Sus scrofa CRYM, Ketimine reductase mu-crystallin

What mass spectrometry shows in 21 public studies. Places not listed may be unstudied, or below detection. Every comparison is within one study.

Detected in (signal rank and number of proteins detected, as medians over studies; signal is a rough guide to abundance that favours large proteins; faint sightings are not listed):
- caudate nucleus | rank 160 of 5100 (1 study)
- cerebral cortex | rank 160 of 4600 (1 study)
- endometrium | rank 290 of 5100 (1 study)
- oocytes | rank 490 of 1700 (1 study)
- fermented sausage (Sus scrofa with Lactococcus lactis) | rank 630 of 1900 (1 study)
- kidney | rank 940 of 3300 (1 study)
- pancreas | rank 1300 of 6500 (2 studies, 1100 to 1600)
- pituitary gland | rank 1500 of 6400 (1 study)
- liver | rank 2000 of 5600 (1 study)
- lung upper lobe | rank 1500 of 2900 (1 study)
- lung lower lobe | rank 1700 of 3200 (1 study)
- pancreatic ductal organoids | rank 2900 of 8300 (1 study)
- lung | rank 2100 of 4200 (2 studies, 860 to 3400)
- lung | rank 1700 of 2800 (2 studies, 530 to 2900)
- longissimus dorsi muscle | rank 2600 of 5100 (1 study)
- left atrium | rank 3600 of 5200 (1 study)

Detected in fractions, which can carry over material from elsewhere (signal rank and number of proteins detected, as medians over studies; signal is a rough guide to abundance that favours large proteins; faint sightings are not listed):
- oviductal fluid, extracellular vesicles | rank 28 of 180 (1 study)
- seminal plasma, extracellular vesicles | rank 330 of 1700 (3 studies, 240 to 440)

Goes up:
- born to hyperglycemic mothers vs born to normoglycemic mothers — liver of 3-day-old wild-type piglets — 1.5× (n=9)

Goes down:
- 6 months vs 0 months old, large-body Lijiang pigs — longissimus dorsi muscle of large-body Lijiang pigs — 3.2× (n=3)
- 6 months vs 0 months old, small-body Lijiang pigs — longissimus dorsi muscle of small-body Lijiang pigs — 4.6× (n=3)